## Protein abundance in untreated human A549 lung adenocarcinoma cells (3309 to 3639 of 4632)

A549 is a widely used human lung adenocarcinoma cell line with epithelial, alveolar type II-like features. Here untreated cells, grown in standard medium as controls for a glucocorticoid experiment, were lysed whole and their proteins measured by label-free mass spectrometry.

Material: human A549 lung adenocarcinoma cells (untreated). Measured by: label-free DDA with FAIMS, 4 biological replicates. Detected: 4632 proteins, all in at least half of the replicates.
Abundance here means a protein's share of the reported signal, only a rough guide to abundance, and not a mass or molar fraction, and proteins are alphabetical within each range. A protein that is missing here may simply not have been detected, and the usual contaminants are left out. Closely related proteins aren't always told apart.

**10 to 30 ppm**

| gene name | name |
| --- | --- |
| AAR2 | Protein AAR2 homolog |
| ABRAXAS2 | BRISC complex subunit Abraxas 2 |
| ADGRG6 | Adhesion G-protein coupled receptor G6 |
| ADO | 2-aminoethanethiol dioxygenase |
| AFDN | Afadin |
| ALG5 | Dolichyl-phosphate beta-glucosyltransferase |
| AMDHD2 | N-acetylglucosamine-6-phosphate deacetylase |
| ANKRD27 | Ankyrin repeat domain-containing protein 27 |
| APTX | Aprataxin |
| ARHGAP12 | Rho GTPase-activating protein 12 |
| ARHGAP5 | Rho GTPase-activating protein 5 |
| ASS1 | Argininosuccinate synthase |
| ATG9A | Autophagy-related protein 9A |
| ATP6AP2 | Renin receptor |
| BAIAP2 | BAR/IMD domain-containing adapter protein 2 |
| BCAR1 | Breast cancer anti-estrogen resistance protein 1 |
| CAV2 | Caveolin-2 |
| CBR3 | Carbonyl reductase [NADPH] 3 |
| CDK7 | Cyclin-dependent kinase 7 |
| CNOT7 | CCR4-NOT transcription complex subunit 7 |
| COG7 | Conserved oligomeric Golgi complex subunit 7 |
| COIL | Coilin |
| COMMD3 | COMM domain-containing protein 3 |
| DAAM1 | Disheveled-associated activator of morphogenesis 1 |
| DPF2 | Zinc finger protein ubi-d4 |
| DPP7 | Dipeptidyl peptidase 2 |
| DPY19L1 | Protein C-mannosyl-transferase DPY19L1 |
| EIF2D | Eukaryotic translation initiation factor 2D |
| EXOC2 | Exocyst complex component 2 |
| FAM91A1 | Protein FAM91A1 |
| FCHO2 | F-BAR domain only protein 2 |
| FGF2 | Fibroblast growth factor 2 |
| FKBP11 | Peptidyl-prolyl cis-trans isomerase FKBP11 |
| FLAD1 | FAD synthase |
| GLMN | Glomulin |
| GON7 | EKC/KEOPS complex subunit GON7 |
| GPATCH4 | G patch domain-containing protein 4 |
| GSDMD | Gasdermin-D |
| HARS2 | Histidine--tRNA ligase, mitochondrial |
| HMG20A | High mobility group protein 20A |
| INTS11 | Integrator complex subunit 11 |
| IVNS1ABP | Influenza virus NS1A-binding protein |
| KCNAB2 | Voltage-gated potassium channel subunit beta-2 |
| KGD4 | Alpha-ketoglutarate dehydrogenase component 4 |
| KIF21A | Kinesin-like protein KIF21A |
| KNSTRN | Small kinetochore-associated protein |
| LIMD1 | LIM domain-containing protein 1 |
| MAP2K3 | Dual specificity mitogen-activated protein kinase kinase 3 |
| MAP2K4 | Dual specificity mitogen-activated protein kinase kinase 4 |
| MAP4K4 | Mitogen-activated protein kinase kinase kinase kinase 4 |
| MCAT | Malonyl-CoA-acyl carrier protein transacylase, mitochondrial |
| MGLL | Monoglyceride lipase |
| MIB1 | E3 ubiquitin-protein ligase MIB1 |
| MOCOS | Molybdenum cofactor sulfurase |
| MPG | DNA-3-methyladenine glycosylase |
| MRI1 | Methylthioribose-1-phosphate isomerase |
| MRPL32 | Large ribosomal subunit protein bL32m |
| MRPS10 | Small ribosomal subunit protein uS10m |
| NADSYN1 | Glutamine-dependent NAD(+) synthetase |
| NDUFAF2 | NADH dehydrogenase [ubiquinone] 1 alpha subcomplex assembly factor 2 |
| NDUFB7 | NADH dehydrogenase [ubiquinone] 1 beta subcomplex subunit 7 |
| NHEJ1 | Non-homologous end-joining factor 1 |
| NSMCE3 | Non-structural maintenance of chromosomes element 3 homolog |
| NTMT1 | N-terminal Xaa-Pro-Lys N-methyltransferase 1 |
| PEX14 | Peroxisomal membrane protein PEX14 |
| PFKFB3 | 6-phosphofructo-2-kinase/fructose-2,6-bisphosphatase 3 |
| PLSCR1 | Phospholipid scramblase 1 |
| POLR1B | DNA-directed RNA polymerase I subunit RPA2 |
| POLR2J | DNA-directed RNA polymerase II subunit RPB11-a |
| PPP2R5C | Serine/threonine-protein phosphatase 2A 56 kDa regulatory subunit gamma isoform |
| PPP6R1 | Serine/threonine-protein phosphatase 6 regulatory subunit 1 |
| PRTFDC1 | Phosphoribosyltransferase domain-containing protein 1 |
| RABEP1 | Rab GTPase-binding effector protein 1 |
| RBM22 | Pre-mRNA-splicing factor RBM22 |
| RDH10 | Retinol dehydrogenase 10 |
| REPS1 | RalBP1-associated Eps domain-containing protein 1 |
| RETREG3 | Reticulophagy regulator 3 |
| RPP25L | Ribonuclease P protein subunit p25-like protein |
| RSL24D1 | Probable ribosome biogenesis protein RLP24 |
| SDAD1 | Protein SDA1 homolog |
| SEC24A | Protein transport protein Sec24A |
| SIRPA | Tyrosine-protein phosphatase non-receptor type substrate 1 |
| SLC25A20 | Mitochondrial carnitine/acylcarnitine carrier protein |
| SLC5A6 | Sodium-dependent multivitamin transporter |
| SMAD2 | Mothers against decapentaplegic homolog 2 |
| SMARCA2 | SWI/SNF-related matrix-associated actin-dependent regulator of chromatin subfamily A member 2 |
| SORBS1 | Sorbin and SH3 domain-containing protein 1 |
| SRA1 | Steroid receptor RNA activator 1 |
| STAG2 | Cohesin subunit SA-2 |
| STAM | Signal transducing adapter molecule 1 |
| STX8 | Syntaxin-8 |
| THADA | tRNA (32-2'-O)-methyltransferase regulator THADA |
| TMEM205 | Transmembrane protein 205 |
| TNFRSF10B | Tumor necrosis factor receptor superfamily member 10B |
| TNS4 | Tensin-4 |
| TP53I11 | Tumor protein p53-inducible protein 11 |
| TPP1 | Tripeptidyl-peptidase 1 |
| TRADD | Tumor necrosis factor receptor type 1-associated DEATH domain protein |
| TSPAN14 | Tetraspanin-14 |
| TTI1 | TELO2-interacting protein 1 homolog |
| UBE2D1 | Ubiquitin-conjugating enzyme E2 D1 |
| UNC119B | Protein unc-119 homolog B |
| USP3 | Ubiquitin carboxyl-terminal hydrolase 3 |
| VPS36 | Vacuolar protein-sorting-associated protein 36 |
| WTAP | Pre-mRNA-splicing regulator WTAP |
| XPO4 | Exportin-4 |
| ZNF428 | Zinc finger protein 428 |

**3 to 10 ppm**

| symbol | protein |
| --- | --- |
| ABCC5 | ATP-binding cassette sub-family C member 5 |
| ACSS2 | Acetyl-coenzyme A synthetase, cytoplasmic |
| ACTR1B | Beta-centractin |
| ACYP1 | Acylphosphatase-1 |
| AGAP3 | Arf-GAP with GTPase, ANK repeat and PH domain-containing protein 3 |
| AKR1D1 | Aldo-keto reductase family 1 member D1 |
| ALAD | Delta-aminolevulinic acid dehydratase |
| ALG2 | Alpha-1,3/1,6-mannosyltransferase ALG2 |
| ANKHD1 | Ankyrin repeat and KH domain-containing protein 1 |
| ANKRD17 | Ankyrin repeat domain-containing protein 17 |
| ARFGEF1 | Brefeldin A-inhibited guanine nucleotide-exchange protein 1 |
| ARHGAP35 | Rho GTPase-activating protein 35 |
| ARID1A | AT-rich interactive domain-containing protein 1A |
| ARMC1 | Armadillo repeat-containing protein 1 |
| ARMCX3 | Armadillo repeat-containing X-linked protein 3 |
| ARSL | Arylsulfatase L |
| ASDURF | ASNSD1 upstream open reading frame protein |
| ATG16L1 | Autophagy-related protein 16-1 |
| ATPAF2 | ATP synthase mitochondrial F1 complex assembly factor 2 |
| AURKA | Aurora kinase A |
| BABAM2 | BRISC and BRCA1-A complex member 2 |
| BAG1 | BAG family molecular chaperone regulator 1 |
| BAZ1A | Bromodomain adjacent to zinc finger domain protein 1A |
| BCKDHA | 2-oxoisovalerate dehydrogenase subunit alpha, mitochondrial |
| BUD23 | 18S rRNA (guanine-N(7))-methyltransferase |
| C4A | Complement C4-A |
| C5orf22 | UPF0489 protein C5orf22 |
| C8orf82 | UPF0598 protein C8orf82 |
| CACNA2D1 | Voltage-dependent calcium channel subunit alpha-2/delta-1 |
| CASP3 | Caspase-3 |
| CASTOR2 | Cytosolic arginine sensor for mTORC1 subunit 2 |
| CC2D1A | Coiled-coil and C2 domain-containing protein 1A |
| CCDC25 | Coiled-coil domain-containing protein 25 |
| CCDC43 | Coiled-coil domain-containing protein 43 |
| CD38 | ADP-ribosyl cyclase/cyclic ADP-ribose hydrolase 1 |
| CD55 | Complement decay-accelerating factor |
| CDH3 | Cadherin-3 |
| CDKN2AIP | CDKN2A-interacting protein |
| CENPB | Major centromere autoantigen B |
| CHAF1B | Chromatin assembly factor 1 subunit B |
| CHM | Rab proteins geranylgeranyltransferase component A 1 |
| CKS1B | Cyclin-dependent kinases regulatory subunit 1 |
| CLCN7 | H(+)/Cl(-) exchange transporter 7 |
| CMTR1 | Cap-specific mRNA (nucleoside-2'-O-)-methyltransferase 1 |
| CNOT11 | CCR4-NOT transcription complex subunit 11 |
| CNOT2 | CCR4-NOT transcription complex subunit 2 |
| CNPY3 | Protein canopy homolog 3 |
| COA7 | Cytochrome c oxidase assembly factor 7 |
| COG8 | Conserved oligomeric Golgi complex subunit 8 |
| COL3A1 | Collagen alpha-1(III) chain |
| COMMD4 | COMM domain-containing protein 4 |
| CORO1A | Coronin-1A |
| COX11 | Cytochrome c oxidase assembly protein COX11, mitochondrial |
| COX15 | Heme A synthase COX15 |
| CSTF2T | Cleavage stimulation factor subunit 2 tau variant |
| CWF19L1 | CWF19-like protein 1 |
| CYFIP2 | Cytoplasmic FMR1-interacting protein 2 |
| DCAF7 | DDB1- and CUL4-associated factor 7 |
| DDX28 | Probable ATP-dependent RNA helicase DDX28 |
| DDX31 | ATP-dependent DNA helicase DDX31 |
| DDX3Y | ATP-dependent RNA helicase DDX3Y |
| DDX49 | Probable ATP-dependent RNA helicase DDX49 |
| DIAPH3 | Protein diaphanous homolog 3 |
| DICER1 | Endoribonuclease Dicer |
| DIS3L2 | DIS3-like exonuclease 2 |
| DLGAP5 | Disks large-associated protein 5 |
| DOHH | Deoxyhypusine hydroxylase |
| DPH5 | Diphthine methyl ester synthase |
| ECT2 | Protein ECT2 |
| ELOA | Elongin-A |
| ELOVL5 | Very long chain fatty acid elongase 5 |
| ELP2 | Elongator complex protein 2 |
| EPHB2 | Ephrin type-B receptor 2 |
| ERCC1 | DNA excision repair protein ERCC-1 |
| ERCC3 | General transcription and DNA repair factor IIH helicase/translocase subunit XPB |
| ERLEC1 | Endoplasmic reticulum lectin 1 |
| FANCD2 | Fanconi anemia group D2 protein |
| FARP1 | FERM, ARHGEF and pleckstrin domain-containing protein 1 |
| FHIP2A | FHF complex subunit HOOK interacting protein 2A |
| G6PC3 | Glucose-6-phosphatase 3 |
| GABARAPL2 | Gamma-aminobutyric acid receptor-associated protein-like 2 |
| GATC | Glutamyl-tRNA(Gln) amidotransferase subunit C, mitochondrial |
| GCC2 | GRIP and coiled-coil domain-containing protein 2 |
| GET4 | Golgi to ER traffic protein 4 homolog |
| GLMP | Glycosylated lysosomal membrane protein |
| GLUL | Glutamine synthetase |
| GOLGA5 | Golgin subfamily A member 5 |
| GOLM1 | Golgi membrane protein 1 |
| GPAT4 | Glycerol-3-phosphate acyltransferase 4 |
| GPHN | Gephyrin |
| GSPT2 | Eukaryotic peptide chain release factor GTP-binding subunit ERF3B |
| GTF2E1 | General transcription factor IIE subunit 1 |
| HEATR5A | HEAT repeat-containing protein 5A |
| HPS6 | BLOC-2 complex member HPS6 |
| HS2ST1 | Heparan sulfate 2-O-sulfotransferase 1 |
| HSD17B8 | (3R)-3-hydroxyacyl-CoA dehydrogenase |
| HSP90AA4P | Putative heat shock protein HSP 90-alpha A4 |
| HSPA12A | Heat shock 70 kDa protein 12A |
| INPP4B | Inositol polyphosphate 4-phosphatase type II |
| INTS13 | Integrator complex subunit 13 |
| INTS4 | Integrator complex subunit 4 |
| INTS5 | Integrator complex subunit 5 |
| ITPK1 | Inositol-tetrakisphosphate 1-kinase |
| KANK2 | KN motif and ankyrin repeat domain-containing protein 2 |
| KDELR1 | ER lumen protein-retaining receptor 1 |
| KDM2A | Lysine-specific demethylase 2A |
| KIF20A | Kinesin-like protein KIF20A |
| KRAS | GTPase KRas |
| L2HGDH | L-2-hydroxyglutarate dehydrogenase, mitochondrial |
| LAGE3 | EKC/KEOPS complex subunit LAGE3 |
| LAMTOR3 | Ragulator complex protein LAMTOR3 |
| LGALSL | Galectin-related protein |
| LRRFIP2 | Leucine-rich repeat flightless-interacting protein 2 |
| LSG1 | Large subunit GTPase 1 homolog |
| LSM6 | U6 snRNA-associated Sm-like protein LSm6 |
| LUC7L | Putative RNA-binding protein Luc7-like 1 |
| LYPLAL1 | Lysophospholipase-like protein 1 |
| MCRIP1 | Mapk-regulated corepressor-interacting protein 1 |
| MFSD12 | Major facilitator superfamily domain-containing protein 12 |
| MIA2 | Melanoma inhibitory activity protein 2 |
| MICU2 | Calcium uptake protein 2, mitochondrial |
| MKLN1 | Muskelin |
| MOCS3 | Adenylyltransferase and sulfurtransferase MOCS3 |
| MORF4L1 | Mortality factor 4-like protein 1 |
| MORF4L2 | Mortality factor 4-like protein 2 |
| MPDZ | Multiple PDZ domain protein |
| MPZL1 | Myelin protein zero-like protein 1 |
| MRPL14 | Large ribosomal subunit protein uL14m |
| MRPL22 | Large ribosomal subunit protein uL22m |
| MRPL40 | Large ribosomal subunit protein mL40 |
| MRPS16 | Small ribosomal subunit protein bS16m |
| MSH3 | DNA mismatch repair protein Msh3 |
| MYO6 | Unconventional myosin-VI |
| NDN | Necdin |
| NDUFA12 | NADH dehydrogenase [ubiquinone] 1 alpha subcomplex subunit 12 |
| NDUFAF3 | NADH dehydrogenase [ubiquinone] 1 alpha subcomplex assembly factor 3 |
| NELFCD | Negative elongation factor C/D |
| NELFE | Negative elongation factor E |
| NIPSNAP3A | Protein NipSnap homolog 3A |
| NME4 | Nucleoside diphosphate kinase, mitochondrial |
| NR0B1 | Nuclear receptor subfamily 0 group B member 1 |
| NRP2 | Neuropilin-2 |
| NT5C3A | Cytosolic 5'-nucleotidase 3A |
| NT5DC2 | 5'-nucleotidase domain-containing protein 2 |
| NUDT16 | U8 snoRNA-decapping enzyme |
| NUMB | Protein numb homolog |
| OSBP2 | Oxysterol-binding protein 2 |
| PACS1 | Phosphofurin acidic cluster sorting protein 1 |
| PBRM1 | Protein polybromo-1 |
| PDE3A | cGMP-inhibited 3',5'-cyclic phosphodiesterase 3A |
| PDLIM2 | PDZ and LIM domain protein 2 |
| PEF1 | Peflin |
| PEX19 | Peroxisomal biogenesis factor 19 |
| PHC2 | Polyhomeotic-like protein 2 |
| PIGK | GPI-anchor transamidase |
| PKP3 | Plakophilin-3 |
| PLK1 | Serine/threonine-protein kinase PLK1 |
| PLXNC1 | Plexin-C1 |
| POF1B | Protein POF1B |
| POLE4 | DNA polymerase epsilon subunit 4 |
| PPOX | Protoporphyrinogen oxidase |
| PPP1R13L | RelA-associated inhibitor |
| PPP2R1B | Serine/threonine-protein phosphatase 2A 65 kDa regulatory subunit A beta isoform |
| PRDX2 | Peroxiredoxin-2 |
| PRRC1 | Protein PRRC1 |
| PSMB9 | Proteasome subunit beta type-9 |
| PTDSS1 | Phosphatidylserine synthase 1 |
| QRICH1 | Transcriptional regulator QRICH1 |
| RAB11A | Ras-related protein Rab-11A |
| RALB | Ras-related protein Ral-B |
| RBFOX2 | RNA binding protein fox-1 homolog 2 |
| RCL1 | RNA 3'-terminal phosphate cyclase-like protein |
| RICTOR | Rapamycin-insensitive companion of mTOR |
| RING1 | E3 ubiquitin-protein ligase RING1 |
| RLIG1 | RNA ligase 1 |
| RPIA | Ribose-5-phosphate isomerase |
| SAMHD1 | Deoxynucleoside triphosphate triphosphohydrolase SAMHD1 |
| SCLY | Selenocysteine lyase |
| SCRN2 | Secernin-2 |
| SDF2 | Stromal cell-derived factor 2 |
| SENP3 | Sentrin-specific protease 3 |
| SETD7 | Histone-lysine N-methyltransferase SETD7 |
| SLAIN2 | SLAIN motif-containing protein 2 |
| SLC12A7 | Solute carrier family 12 member 7 |
| SLC26A2 | Sulfate transporter |
| SLC4A7 | Sodium bicarbonate cotransporter 3 |
| SMARCD1 | SWI/SNF-related matrix-associated actin-dependent regulator of chromatin subfamily D member 1 |
| SORBS3 | Vinexin |
| SPATS2 | Spermatogenesis-associated serine-rich protein 2 |
| SPTLC2 | Serine palmitoyltransferase 2 |
| STK4 | Serine/threonine-protein kinase 4 |
| STRN3 | Striatin-3 |
| SURF1 | Surfeit locus protein 1 |
| SURF6 | Surfeit locus protein 6 |
| SUZ12 | Polycomb protein SUZ12 |
| TAOK1 | Serine/threonine-protein kinase TAO1 |
| TAP1 | Antigen peptide transporter 1 |
| TARS2 | Threonine--tRNA ligase, mitochondrial |
| TBL1XR1 | F-box-like/WD repeat-containing protein TBL1XR1 |
| TCF25 | Ribosome quality control complex subunit TCF25 |
| TDRD7 | Tudor domain-containing protein 7 |
| TEX264 | Testis-expressed protein 264 |
| TIGAR | Fructose-2,6-bisphosphatase TIGAR |
| TM9SF1 | Transmembrane 9 superfamily member 1 |
| TMED5 | Transmembrane emp24 domain-containing protein 5 |
| TMEM115 | Transmembrane protein 115 |
| TMEM192 | Transmembrane protein 192 |
| TNFRSF10A | Tumor necrosis factor receptor superfamily member 10A |
| TOM1 | Target of Myb1 membrane trafficking protein |
| TOX4 | TOX high mobility group box family member 4 |
| TRMT1 | tRNA (guanine(26)-N(2))-dimethyltransferase |
| TRUB1 | Pseudouridylate synthase TRUB1 |
| TSPYL5 | Testis-specific Y-encoded-like protein 5 |
| TTC19 | Tetratricopeptide repeat protein 19, mitochondrial |
| UBE2A | Ubiquitin-conjugating enzyme E2 A |
| UBXN7 | UBX domain-containing protein 7 |
| VCAN | Versican core protein |
| VPS18 | Vacuolar protein sorting-associated protein 18 homolog |
| WAPL | Wings apart-like protein homolog |
| WDR4 | tRNA (guanine-N(7)-)-methyltransferase non-catalytic subunit WDR4 |
| YIF1A | Protein YIF1A |
| ZC3H13 | Zinc finger CCCH domain-containing protein 13 |
| ZC3HC1 | Zinc finger C3HC-type protein 1 |
| ZFP91 | E3 ubiquitin-protein ligase ZFP91 |